Oryctolagus cuniculus C3/C5 convertase (C2)

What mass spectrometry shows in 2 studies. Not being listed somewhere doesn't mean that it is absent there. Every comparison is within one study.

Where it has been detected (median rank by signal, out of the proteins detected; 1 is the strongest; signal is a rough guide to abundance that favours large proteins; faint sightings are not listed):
heart left ventricle — rank 1300 of 4300 (1 study)

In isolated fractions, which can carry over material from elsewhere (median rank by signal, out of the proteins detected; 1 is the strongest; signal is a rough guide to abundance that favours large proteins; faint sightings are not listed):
blood serum, depleted of abundant proteins — rank 62 of 310 (1 study)
blood serum, depleted of abundant proteins (Oryctolagus cuniculus with Schistosoma japonicum) — rank 61 of 280 (1 study)